## XP_001927992.1 lactoylglutathione lyase, Sus scrofa

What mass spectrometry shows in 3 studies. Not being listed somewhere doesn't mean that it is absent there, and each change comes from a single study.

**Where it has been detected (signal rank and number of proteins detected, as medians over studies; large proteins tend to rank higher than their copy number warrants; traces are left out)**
* triceps brachii muscle; rank 160 of 950 (1 study)
* biceps femoris muscle; rank 170 of 910 (1 study)
* muscle satellite cells; rank 410 of 2700 (1 study)
* skeletal muscle; rank 360 of 1800 (2 studies, 270 to 460)
* heart; rank 380 of 1300 (2 studies, 300 to 450)
* skeletal muscle (thigh); rank 550 of 1700 (1 study)
* skeletal muscle (upper arm); rank 560 of 1600 (1 study)

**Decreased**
* DMD exon 52 deletion vs wild type, 4 months old [skeletal muscle of domestic pigs]: 1.8x (n=4)